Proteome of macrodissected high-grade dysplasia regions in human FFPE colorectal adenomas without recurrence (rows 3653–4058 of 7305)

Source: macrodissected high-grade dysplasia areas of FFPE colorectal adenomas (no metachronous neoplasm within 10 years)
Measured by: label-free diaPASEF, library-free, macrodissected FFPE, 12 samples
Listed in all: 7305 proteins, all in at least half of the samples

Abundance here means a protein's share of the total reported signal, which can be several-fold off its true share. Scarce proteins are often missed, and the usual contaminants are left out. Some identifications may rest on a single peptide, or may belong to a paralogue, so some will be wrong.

Interferon-induced transmembrane protein 3 (IFITM3): 41 ppm; Inactive phospholipase C-like protein 1 (PLCL1): 41 ppm; X-linked retinitis pigmentosa GTPase regulator (RPGR): 41 ppm; Small ribosomal subunit protein uS14m (MRPS14): 41 ppm, found in 11 of 12; Mitochondrial import inner membrane translocase subunit TIM14 (DNAJC19): 41 ppm; Casein kinase II subunit alpha' (CSNK2A2): 41 ppm; Enolase-phosphatase E1 (ENOPH1): 41 ppm; Malonyl-CoA decarboxylase, mitochondrial (MLYCD): 41 ppm; Bone marrow stromal antigen 2 (BST2): 41 ppm; GPI-anchor transamidase (PIGK): 41 ppm; Ras and Rab interactor 1 (RIN1): 41 ppm; FAST kinase domain-containing protein 2, mitochondrial (FASTKD2): 41 ppm; Cytokine-like nuclear factor N-PAC (GLYR1): 41 ppm; Vacuolar protein sorting-associated protein 11 homolog (VPS11): 41 ppm; Cytochrome P450 20A1 (CYP20A1): 41 ppm; Ankycorbin (RAI14): 41 ppm; UBX domain-containing protein 7 (UBXN7): 41 ppm.
EKC/KEOPS complex subunit TP53RK (TP53RK): 41 ppm; Peroxisomal membrane protein 2 (PXMP2): 41 ppm, found in 10 of 12; Xaa-Pro aminopeptidase 3 (XPNPEP3): 41 ppm; Serine incorporator 5 (SERINC5): 41 ppm; Inositol polyphosphate 5-phosphatase OCRL (OCRL): 41 ppm; REST corepressor 3 (RCOR3): 41 ppm; Aldehyde dehydrogenase family 3 member B1 (ALDH3B1): 41 ppm; Lipid droplet-regulating VLDL assembly factor AUP1 (AUP1): 41 ppm; L-2-hydroxyglutarate dehydrogenase, mitochondrial (L2HGDH): 41 ppm; Uncharacterized protein C6orf132 (C6orf132): 41 ppm; Lysocardiolipin acyltransferase 1 (LCLAT1): 41 ppm; PHD finger-like domain-containing protein 5A (PHF5A): 41 ppm; tRNA (guanine(6)-N(2))-methyltransferase THUMP3 (THUMPD3): 41 ppm; Platelet endothelial cell adhesion molecule (PECAM1): 41 ppm; Regenerating islet-derived protein 4 (REG4): 41 ppm, found in 10 of 12; Lys-63-specific deubiquitinase BRCC36 (BRCC3): 41 ppm; GMP reductase 2 (GMPR2): 41 ppm.
Nebulette (NEBL): 41 ppm; Methylmalonic aciduria type A protein, mitochondrial (MMAA): 41 ppm; High mobility group protein HMG-I/HMG-Y (HMGA1): 41 ppm; Immunoglobulin heavy variable 4-61 (IGHV4-61/IGHV4-39/IGHV4-59/…): 41 ppm; Ribonucleases P/MRP protein subunit POP1 (POP1): 41 ppm; Vascular endothelial growth factor receptor 2 (KDR): 41 ppm, found in 6 of 12; MAP kinase-activated protein kinase 2 (MAPKAPK2): 41 ppm; Poly(A) polymerase alpha (PAPOLA): 41 ppm; La-related protein 7 (LARP7): 41 ppm; Vesicle-associated membrane protein 7 (VAMP7): 41 ppm; Nucleolar protein 9 (NOP9): 41 ppm; AP-1 complex subunit mu-1 (AP1M1): 41 ppm; Fibronectin type-III domain-containing protein 3A (FNDC3A): 41 ppm; NF-kappa-B-repressing factor (NKRF): 41 ppm; NADH dehydrogenase [ubiquinone] 1 alpha subcomplex subunit 5 (NDUFA5): 40 ppm; Protein MEMO1 (MEMO1): 40 ppm; D-2-hydroxyglutarate dehydrogenase, mitochondrial (D2HGDH): 40 ppm.
Dimethyladenosine transferase (DIMT1): 40 ppm; Oxidoreductase NAD-binding domain-containing protein 1 (OXNAD1): 40 ppm; Small ribosomal subunit protein eS27 (RPS27): 40 ppm; Tripartite motif-containing protein 3 (TRIM3): 40 ppm; Axin interactor, dorsalization-associated protein (AIDA): 40 ppm; E3 ubiquitin-protein ligase RNF181 (RNF181): 40 ppm; Phosphatidylinositol 3-kinase regulatory subunit alpha (PIK3R1): 40 ppm; Syntenin-1 (SDCBP): 40 ppm; WD repeat-containing protein 82 (WDR82): 40 ppm; Developmentally-regulated GTP-binding protein 2 (DRG2): 40 ppm; Nitric oxide-associated protein 1 (NOA1): 40 ppm; Peroxisomal ATPase PEX1 (PEX1): 40 ppm; Probable arginine--tRNA ligase, mitochondrial (RARS2): 40 ppm; Structural maintenance of chromosomes flexible hinge domain-containing protein 1 (SMCHD1): 40 ppm; Pirin (PIR): 40 ppm; NADH dehydrogenase [ubiquinone] 1 alpha subcomplex subunit 7 (NDUFA7): 40 ppm; Renin receptor (ATP6AP2): 40 ppm.
Serine-protein kinase ATM (ATM): 40 ppm; Translocation protein SEC63 homolog (SEC63): 40 ppm; Periplakin (PPL): 40 ppm; DENN domain-containing protein 1A (DENND1A): 40 ppm; Phosphatidate phosphatase LPIN1 (LPIN1): 40 ppm; YTH domain-containing protein 1 (YTHDC1): 40 ppm; Progranulin (GRN): 40 ppm; Nucleolar complex protein 2 homolog (NOC2L): 40 ppm; D-aminoacyl-tRNA deacylase 1 (DTD1): 40 ppm; Arfaptin-2 (ARFIP2): 40 ppm; Prostaglandin reductase 2 (PTGR2): 40 ppm; RNA polymerase II-associated factor 1 homolog (PAF1): 40 ppm; Probable ATP-dependent RNA helicase DDX41 (DDX41): 40 ppm; Leucine-rich repeat-containing protein 40 (LRRC40): 40 ppm; Serine/threonine-protein phosphatase 2A 56 kDa regulatory subunit gamma isoform (PPP2R5C): 40 ppm; TATA element modulatory factor (TMF1): 40 ppm; Small ribosomal subunit protein eS24 (RPS24): 40 ppm.
Myeloid leukemia factor 2 (MLF2): 40 ppm; Uncharacterized protein C1orf198 (C1orf198): 40 ppm; Caspase-7 (CASP7): 40 ppm; Torsin-1A (TOR1A): 40 ppm; Immunoglobulin heavy variable 2-70D (IGHV2-70D): 40 ppm, found in 9 of 12; Enoyl-[acyl-carrier-protein] reductase, mitochondrial (MECR): 40 ppm; Epidermal growth factor receptor (EGFR): 40 ppm; Actin maturation protease (ACTMAP): 40 ppm, found in 11 of 12; Integrator complex subunit 13 (INTS13): 40 ppm; ADP-ribosylation factor-like protein 8A (ARL8A): 40 ppm; (E3-independent) E2 ubiquitin-conjugating enzyme (UBE2O): 40 ppm; Large ribosomal subunit protein mL66 (MRPS18A): 40 ppm, found in 10 of 12; Rho GTPase-activating protein 27 (ARHGAP27): 40 ppm; WD repeat-containing protein 74 (WDR74): 40 ppm; Heparan sulfate 2-O-sulfotransferase 1 (HS2ST1): 40 ppm; Serine/threonine-protein kinase 38-like (STK38L): 40 ppm; Ataxin-2 (ATXN2): 40 ppm.
Vacuolar protein sorting-associated protein 37C (VPS37C): 40 ppm; Palmitoyl-protein thioesterase ABHD10, mitochondrial (ABHD10): 40 ppm; Mini-chromosome maintenance complex-binding protein (MCMBP): 40 ppm; Synergin gamma (SYNRG): 40 ppm; Arf-GAP with Rho-GAP domain, ANK repeat and PH domain-containing protein 1 (ARAP1): 40 ppm; Nuclear receptor corepressor 1 (NCOR1): 40 ppm; Elongator complex protein 3 (ELP3): 40 ppm; DNA polymerase delta subunit 2 (POLD2): 40 ppm; Enoyl-CoA delta isomerase 2 (ECI2): 40 ppm; Large ribosomal subunit protein eL30 (RPL30): 39 ppm; DDB1- and CUL4-associated factor 5 (DCAF5): 39 ppm; GTPase IMAP family member 1 (GIMAP1): 39 ppm; Trafficking protein particle complex subunit 12 (TRAPPC12): 39 ppm; Liprin-alpha-1 (PPFIA1): 39 ppm; Torsin-1A-interacting protein 2 (TOR1AIP2): 39 ppm; Exocyst complex component 5 (EXOC5): 39 ppm; Dedicator of cytokinesis protein 7 (DOCK7): 39 ppm.
Pericentriolar material 1 protein (PCM1): 39 ppm; E3 ubiquitin-protein ligase RNF31 (RNF31): 39 ppm; Required for meiotic nuclear division protein 1 homolog (RMND1): 39 ppm; Fatty acid CoA ligase Acsl3 (ACSL3): 39 ppm; E3 ubiquitin-protein ligase MYCBP2 (MYCBP2): 39 ppm; Selenocysteine-specific elongation factor (EEFSEC): 39 ppm; Beta-centractin (ACTR1B): 39 ppm; Cytochrome P450 3A5 (CYP3A5): 39 ppm; 5'-AMP-activated protein kinase subunit beta-1 (PRKAB1): 39 ppm; CTP synthase 1 (CTPS1): 39 ppm; Tubulin polyglutamylase TTLL7 (TTLL7): 39 ppm, found in 11 of 12; Rho GTPase-activating protein 8 (ARHGAP8): 39 ppm; E3 ubiquitin-protein ligase Hakai (CBLL1): 39 ppm; RNA-binding protein 12B (RBM12B): 39 ppm; DNA mismatch repair protein Mlh1 (MLH1): 39 ppm; Interferon-inducible double-stranded RNA-dependent protein kinase activator A (PRKRA): 39 ppm; Acyl-CoA-binding domain-containing protein 5 (ACBD5): 39 ppm.
Receptor tyrosine-protein kinase erbB-3 (ERBB3): 39 ppm; Protein phosphatase inhibitor 2 (PPP1R2): 39 ppm; Poly(A)-specific ribonuclease PARN (PARN): 39 ppm; LanC-like protein 2 (LANCL2): 39 ppm; Cytochrome c oxidase assembly factor 7 (COA7): 39 ppm; Zinc finger CCCH domain-containing protein 14 (ZC3H14): 39 ppm; Histone deacetylase complex subunit SAP130 (SAP130): 39 ppm; Periodic tryptophan protein 1 homolog (PWP1): 39 ppm; Vinexin (SORBS3): 39 ppm; Nuclear RNA export factor 1 (NXF1): 39 ppm; ORM1-like protein 1 (ORMDL1): 39 ppm; Transmembrane protein with metallophosphoesterase domain (TMPPE): 39 ppm; Transcription initiation factor TFIID subunit 2 (TAF2): 39 ppm; Alpha-2-antiplasmin (SERPINF2): 39 ppm; Histone lysine demethylase PHF8 (PHF8): 39 ppm; HLA class II histocompatibility antigen, DP alpha 1 chain (HLA-DPA1): 39 ppm; Serpin B8 (SERPINB8): 39 ppm.
Probable ATP-dependent RNA helicase DHX37 (DHX37): 39 ppm; Transcriptional adapter 2-beta (TADA2B): 39 ppm; Alternative protein MKKS (MKKS): 39 ppm; Secretory carrier-associated membrane protein 4 (SCAMP4): 39 ppm; Carboxy-terminal domain RNA polymerase II polypeptide A small phosphatase 1 (CTDSP1): 39 ppm; Cullin-4B (CUL4B): 39 ppm; Zinc finger ZZ-type and EF-hand domain-containing protein 1 (ZZEF1): 39 ppm; DISP complex protein LRCH3 (LRCH3): 39 ppm; EEF1A lysine methyltransferase 4 (EEF1AKMT4/EEF1AKMT4-ECE2): 39 ppm; Serine/threonine-protein phosphatase 2A 56 kDa regulatory subunit epsilon isoform (PPP2R5E): 39 ppm; Lysine-specific demethylase 2A (KDM2A): 39 ppm; Neuroplastin (NPTN): 39 ppm; ATP-dependent RNA helicase DDX51 (DDX51): 39 ppm; Mitogen-activated protein kinase 9 (MAPK9): 39 ppm; Dual specificity mitogen-activated protein kinase kinase 3 (MAP2K3): 39 ppm; 5'-nucleotidase domain-containing protein 1 (NT5DC1): 39 ppm; Lipase maturation factor 2 (LMF2): 39 ppm.
N-terminal kinase-like protein (SCYL1): 39 ppm; Septin-1 (SEPTIN1): 39 ppm; 1-acyl-sn-glycerol-3-phosphate acyltransferase alpha (AGPAT1): 39 ppm; Protein phosphatase 1 regulatory subunit 21 (PPP1R21): 39 ppm; Cytosolic purine 5'-nucleotidase (NT5C2): 38 ppm; Metal transporter CNNM4 (CNNM4): 38 ppm; Thymidine kinase 2, mitochondrial (TK2): 38 ppm; Ribosomal RNA-processing protein 8 (RRP8): 38 ppm; SWI/SNF-related matrix-associated actin-dependent regulator of chromatin subfamily A member 2 (SMARCA2): 38 ppm; U3 small nucleolar RNA-associated protein 25 homolog (UTP25): 38 ppm; Helicase MOV-10 (MOV10): 38 ppm; Endonuclease III-like protein 1 (NTHL1): 38 ppm; Regulator of microtubule dynamics protein 2 (RMDN2): 38 ppm, found in 11 of 12; Nucleolar protein 16 (NOP16): 38 ppm; Immunoglobulin lambda variable 4-69 (IGLV4-69): 38 ppm; Lysine-specific demethylase PHF2 (PHF2): 38 ppm; Acyl-coenzyme A thioesterase MBLAC2 (MBLAC2): 38 ppm.
Ubiquitin-like protein ISG15 (ISG15): 38 ppm; Complement C1s subcomponent (C1S): 38 ppm; UPF0449 protein C19orf25 (C19orf25): 38 ppm; Probable ATP-dependent RNA helicase DDX49 (DDX49): 38 ppm; SLC35A4 upstream open reading frame protein (SLC35A4): 38 ppm; NIF3-like protein 1 (NIF3L1): 38 ppm; Tubulin-specific chaperone E (TBCE): 38 ppm; Spindlin-1 (SPIN1): 38 ppm; Hepatocyte growth factor receptor (MET): 38 ppm; Kinesin-like protein KIFC1 (KIFC1): 38 ppm; RNA-binding protein with multiple splicing (RBPMS): 38 ppm; ADP-ribosylation factor-like protein 3 (ARL3): 38 ppm; E3 ubiquitin-protein ligase TRIM47 (TRIM47): 38 ppm; Selenoprotein H (SELENOH): 38 ppm; NADH dehydrogenase [ubiquinone] 1 alpha subcomplex subunit 12 (NDUFA12): 38 ppm; Integrin alpha-X (ITGAX): 38 ppm, found in 11 of 12; SCY1-like protein 2 (SCYL2): 38 ppm.
Tryptophan--tRNA ligase, mitochondrial (WARS2): 38 ppm; Synaptotagmin-like protein 1 (SYTL1): 38 ppm; Laminin subunit alpha-3 (LAMA3): 38 ppm; TRAF2 and NCK-interacting protein kinase (TNIK): 38 ppm, found in 11 of 12; Dol-P-Man:Man(7)GlcNAc(2)-PP-Dol alpha-1,6-mannosyltransferase (ALG12): 38 ppm; DnaJ homolog subfamily C member 2 (DNAJC2): 38 ppm; Phosphatase and actin regulator 4 (PHACTR4): 38 ppm; Uncharacterized protein KIAA1671 (KIAA1671): 38 ppm; Mitochondrial fission process protein 1 (MTFP1): 38 ppm; Neurochondrin (NCDN): 38 ppm; DCN1-like protein 1 (DCUN1D1): 38 ppm; Large ribosomal subunit protein bL27m (MRPL27): 38 ppm; Pumilio homolog 3 (PUM3): 38 ppm; NADP-dependent malic enzyme, mitochondrial (ME3): 38 ppm; CCAAT/enhancer-binding protein zeta (CEBPZ): 38 ppm; Golgi phosphoprotein 3 (GOLPH3): 38 ppm; NF-kappa-B essential modulator (IKBKG): 38 ppm.
Calponin-2 (CNN2): 38 ppm; F-BAR domain only protein 1 (FCHO1): 38 ppm; Glutamyl-tRNA(Gln) amidotransferase subunit C, mitochondrial (GATC): 38 ppm; Valine--tRNA ligase, mitochondrial (VARS2): 38 ppm; Eosinophil cationic protein (RNASE3): 38 ppm, found in 11 of 12; Immunoglobulin lambda variable 2-11 (IGLV2-11): 38 ppm, found in 10 of 12; Protein adenylyltransferase SelO, mitochondrial (SELENOO): 38 ppm; Telomerase protein component 1 (TEP1): 38 ppm; CCR4-NOT transcription complex subunit 10 (CNOT10): 38 ppm; Ubiquitin-like protein 3 (UBL3): 38 ppm; Myocyte-specific enhancer factor 2D (MEF2D): 38 ppm; NADH dehydrogenase [ubiquinone] 1 subunit C2 (NDUFC2): 38 ppm; ELKS/Rab6-interacting/CAST family member 1 (ERC1): 38 ppm; Synemin (SYNM): 38 ppm; Alanyl-tRNA editing protein Aarsd1 (AARSD1): 38 ppm; Egl nine homolog 1 (EGLN1): 38 ppm; Receptor-interacting serine/threonine-protein kinase 2 (RIPK2): 38 ppm.
Cystic fibrosis transmembrane conductance regulator (CFTR): 38 ppm; Evolutionarily conserved signaling intermediate in Toll pathway, mitochondrial (ECSIT): 37 ppm; Myotubularin-related protein 5 (SBF1): 37 ppm; Queuine tRNA-ribosyltransferase accessory subunit 2 (QTRT2): 37 ppm; E3 ubiquitin-protein ligase UBR2 (UBR2): 37 ppm; Beta-2-glycoprotein 1 (APOH): 37 ppm, found in 11 of 12; Dehydrogenase/reductase SDR family member 11 (DHRS11): 37 ppm; WD repeat-containing protein 37 (WDR37): 37 ppm; Ras GTPase-activating protein 1 (RASA1): 37 ppm; BUD13 homolog (BUD13): 37 ppm; 1-phosphatidylinositol 4,5-bisphosphate phosphodiesterase delta-3 (PLCD3): 37 ppm; Interferon-stimulated gene 20 kDa protein (ISG20): 37 ppm; Selenocysteine insertion sequence-binding protein 2-like (SECISBP2L): 37 ppm; DNA repair protein XRCC1 (XRCC1): 37 ppm; Spatacsin (SPG11): 37 ppm; 1-phosphatidylinositol 4,5-bisphosphate phosphodiesterase gamma-1 (PLCG1): 37 ppm; RNA-binding protein 6 (RBM6): 37 ppm.
PITH domain-containing protein 1 (PITHD1): 37 ppm; Ectonucleoside triphosphate diphosphohydrolase 6 (ENTPD6): 37 ppm, found in 11 of 12; U3 small nucleolar RNA-associated protein 14 homolog A (UTP14A): 37 ppm; MOB kinase activator 2 (MOB2): 37 ppm; Anaphase-promoting complex subunit 5 (ANAPC5): 37 ppm; E3 ubiquitin-protein ligase ARIH1 (ARIH1): 37 ppm; Putative neutrophil cytosol factor 1B (NCF1B/NCF1C/NCF1): 37 ppm; Vacuolar protein sorting-associated protein 53 homolog (VPS53): 37 ppm; Acetylgalactosaminyl-O-glycosyl-glycoprotein beta-1,3-N-acetylglucosaminyltransferase (B3GNT6): 37 ppm, found in 10 of 12; BRCA2 and CDKN1A-interacting protein (BCCIP): 37 ppm; Pre-mRNA-splicing factor SPF27 (BCAS2): 37 ppm; Protein FAM50A (FAM50A): 37 ppm; Rac GTPase-activating protein 1 (RACGAP1): 37 ppm; ATP-binding cassette sub-family C member 3 (ABCC3): 37 ppm; Glutathione peroxidase 3 (GPX3): 37 ppm; Ribosomal oxygenase 2 (RIOX2): 37 ppm; GRIP and coiled-coil domain-containing protein 1 (GCC1): 37 ppm.
Diphosphoinositol polyphosphate phosphohydrolase 1 (NUDT3): 37 ppm; WD repeat-containing protein 55 (WDR55): 37 ppm; Protein lifeguard 3 (TMBIM1): 37 ppm; Cyclin-dependent kinase 7 (CDK7): 37 ppm; Transforming acidic coiled-coil-containing protein 2 (TACC2): 37 ppm; BLOC-2 complex member HPS6 (HPS6): 37 ppm; Serine/threonine-protein kinase SMG1 (SMG1): 37 ppm; FH1/FH2 domain-containing protein 1 (FHOD1): 37 ppm; Starch-binding domain-containing protein 1 (STBD1): 37 ppm; Delta(24)-sterol reductase (DHCR24): 37 ppm; Serine/threonine-protein kinase LMTK2 (LMTK2): 37 ppm; CCR4-NOT transcription complex subunit 6-like (CNOT6L): 37 ppm; Collagen alpha-1(VII) chain (COL7A1): 37 ppm; Tripartite motif-containing protein 14 (TRIM14): 37 ppm; Mitochondrial calcium uniporter regulator 1 (MCUR1): 37 ppm; Ras-related protein Rab-27B (RAB27B): 36 ppm; Partitioning defective 3 homolog (PARD3): 36 ppm.
AMP deaminase 3 (AMPD3): 36 ppm; Nucleoporin SEH1 (SEH1L): 36 ppm; Plasmalemma vesicle-associated protein (PLVAP): 36 ppm; Long-chain fatty acid transport protein 2 (SLC27A2): 36 ppm; Holocytochrome c-type synthase (HCCS): 36 ppm; Voltage-gated chloride channel TMC4 (TMC4): 36 ppm; Rho GTPase-activating protein 32 (ARHGAP32): 36 ppm; Tumor suppressor candidate 2 (TUSC2): 36 ppm; Retinol dehydrogenase 10 (RDH10): 36 ppm; RNA-binding protein 28 (RBM28): 36 ppm; Rho-associated protein kinase 1 (ROCK1): 36 ppm; Pseudouridylate synthase RPUSD2 (RPUSD2): 36 ppm; Nuclear receptor corepressor 2 (NCOR2): 36 ppm; Iron-sulfur cluster assembly 2 homolog, mitochondrial (ISCA2): 36 ppm; Serine/threonine-protein kinase PRP4 homolog (PRP4K): 36 ppm; PIH1 domain-containing protein 1 (PIH1D1): 36 ppm; DnaJ homolog subfamily C member 13 (DNAJC13): 36 ppm.
CTTNBP2 N-terminal-like protein (CTTNBP2NL): 36 ppm; Lysophosphatidylcholine acyltransferase 1 (LPCAT1): 36 ppm; Thioredoxin reductase-like selenoprotein T (SELENOT): 36 ppm; Centrosomal protein of 170 kDa protein B (CEP170B): 36 ppm; SH2 domain-containing protein 4A (SH2D4A): 36 ppm; Tetratricopeptide repeat protein 19, mitochondrial (TTC19): 36 ppm; TBC1 domain family member 17 (TBC1D17): 36 ppm; Interleukin-1 receptor-associated kinase 4 (IRAK4): 36 ppm; Complement C4-B (C4B): 36 ppm, found in 11 of 12; RNA-binding protein 27 (RBM27): 36 ppm; LysM and putative peptidoglycan-binding domain-containing protein 2 (LYSMD2): 36 ppm; CXXC-type zinc finger protein 1 (CXXC1): 36 ppm; Prolyl 3-hydroxylase 1 (P3H1): 36 ppm; Patatin-like phospholipase domain-containing protein 4 (PNPLA4): 36 ppm; Exocyst complex component 6 (EXOC6): 36 ppm; Transmembrane 9 superfamily member 1 (TM9SF1): 36 ppm; Prefoldin subunit 3 (VBP1): 36 ppm.
Probable ATP-dependent RNA helicase DDX60 (DDX60): 36 ppm; Geranylgeranyl transferase type-2 subunit beta (RABGGTB): 36 ppm; Protein FAM168A (FAM168A): 36 ppm, found in 10 of 12; Ras-related protein Rab-19 (RAB19): 36 ppm; Cytochrome c oxidase subunit 1 (MT-CO1): 36 ppm, found in 11 of 12; Protein prune homolog 2 (PRUNE2): 36 ppm; Signal recognition particle subunit SRP54 (SRP54): 36 ppm; tRNA endonuclease ANKZF1 (ANKZF1): 36 ppm; Large ribosomal subunit protein eL19 (RPL19): 36 ppm; Extracellular matrix protein 1 (ECM1): 36 ppm; Receptor-type tyrosine-protein phosphatase delta (PTPRD): 36 ppm, found in 9 of 12; Nucleotide exchange factor SIL1 (SIL1): 36 ppm; Phosphatidylinositol 4-phosphate 3-kinase C2 domain-containing subunit beta (PIK3C2B): 36 ppm; Guanine nucleotide exchange factor VAV2 (VAV2): 36 ppm, found in 11 of 12; Transcription elongation factor A protein-like 4 (TCEAL4): 36 ppm; Complex I intermediate-associated protein 30, mitochondrial (NDUFAF1): 36 ppm; Calpain-7 (CAPN7): 36 ppm.
Alpha-mannosidase 2 (MAN2A1): 36 ppm; ATP-dependent RNA helicase DHX8 (DHX8): 36 ppm; Ubiquinone biosynthesis protein COQ4 homolog, mitochondrial (COQ4): 36 ppm; Caspase-2 (CASP2): 36 ppm; LETM1 domain-containing protein 1 (LETMD1): 36 ppm, found in 11 of 12; Pterin-4-alpha-carbinolamine dehydratase 2 (PCBD2): 36 ppm; Ankyrin repeat domain-containing protein 10 (ANKRD10): 36 ppm; Chromodomain Y-like protein (CDYL): 36 ppm; Uridine-cytidine kinase-like 1 (UCKL1): 36 ppm; Neutrophil cytosol factor 2 (NCF2): 36 ppm; Phosphatidylinositol 4-phosphate 3-kinase C2 domain-containing subunit alpha (PIK3C2A): 36 ppm; RAB11-binding protein RELCH (RELCH): 36 ppm; Coiled-coil domain-containing protein 25 (CCDC25): 36 ppm; Immunoglobulin superfamily member 8 (IGSF8): 36 ppm; U3 small nucleolar RNA-associated protein 6 homolog (UTP6): 35 ppm; RNA-binding protein 26 (RBM26): 35 ppm; DnaJ homolog subfamily C member 8 (DNAJC8): 35 ppm.
Transforming growth factor-beta receptor-associated protein 1 (TGFBRAP1): 35 ppm; Glucocorticoid modulatory element-binding protein 2 (GMEB2): 35 ppm; Cyclin-dependent kinase 6 (CDK6): 35 ppm; Small ribosomal subunit protein eS4, Y isoform 1 (RPS4Y1): 35 ppm, found in 8 of 12; Syntaxin-10 (STX10): 35 ppm; Interferon-induced, double-stranded RNA-activated protein kinase (EIF2AK2): 35 ppm; Mevalonate kinase (MVK): 35 ppm; DNA excision repair protein ERCC-5 (ERCC5): 35 ppm; Alpha-endosulfine (ENSA): 35 ppm; Tyrosine-protein phosphatase non-receptor type 2 (PTPN2): 35 ppm; ATP-dependent DNA helicase DDX31 (DDX31): 35 ppm; RNA polymerase II subunit A C-terminal domain phosphatase (CTDP1): 35 ppm; Golgin subfamily A member 7 (GOLGA7): 35 ppm; Pre-mRNA-splicing regulator WTAP (WTAP): 35 ppm; E3 ubiquitin-protein ligase DTX3L (DTX3L): 35 ppm; Formin-binding protein 1-like (FNBP1L): 35 ppm; U3 small nucleolar RNA-associated protein 4 homolog (UTP4): 35 ppm.
GA-binding protein alpha chain (GABPA): 35 ppm; COMM domain-containing protein 9 (COMMD9): 35 ppm; Transport and Golgi organization protein 2 homolog (TANGO2): 35 ppm; UDP-glucuronic acid decarboxylase 1 (UXS1): 35 ppm; Serine/threonine-protein kinase TBK1 (TBK1): 35 ppm; ABI gene family member 3 (ABI3): 35 ppm; Lysosomal Pro-X carboxypeptidase (PRCP): 35 ppm; E3 ubiquitin-protein ligase SHPRH (SHPRH): 35 ppm, found in 11 of 12; ADP-ribose pyrophosphatase, mitochondrial (NUDT9): 35 ppm; Mitochondrial genome maintenance exonuclease 1 (MGME1): 35 ppm; Interferon-induced GTP-binding protein Mx2 (MX2): 35 ppm; mRNA export factor GLE1 (GLE1): 35 ppm; MICAL-like protein 2 (MICALL2): 35 ppm; Arf-GAP with SH3 domain, ANK repeat and PH domain-containing protein 2 (ASAP2): 35 ppm; Peroxisome assembly protein 26 (PEX26): 35 ppm; NF-kappa-B inhibitor-interacting Ras-like protein 2 (NKIRAS2): 35 ppm; Guanylyl cyclase C (GUCY2C): 35 ppm.
Terminal uridylyltransferase 7 (TUT7): 35 ppm; Polyamine-modulated factor 1 (PMF1): 35 ppm; Guanine deaminase (GDA): 35 ppm; Transmembrane protein 263 (TMEM263): 35 ppm; DNA repair protein complementing XP-C cells (XPC): 35 ppm; Pre-mRNA-splicing factor 38B (PRPF38B): 35 ppm; Sulfhydryl oxidase 2 (QSOX2): 35 ppm; Dysbindin (DTNBP1): 35 ppm; Inositol-3-phosphate synthase 1 (ISYNA1): 35 ppm; Transcription termination factor 4, mitochondrial (MTERF4): 35 ppm; Protein Hook homolog 2 (HOOK2): 35 ppm; Protein-tyrosine kinase 2-beta (PTK2B): 35 ppm; TSC22 domain family protein 4 (TSC22D4): 35 ppm; Adipogenesis regulatory factor (ADIRF): 35 ppm; Uridine-cytidine kinase 2 (UCK2): 35 ppm.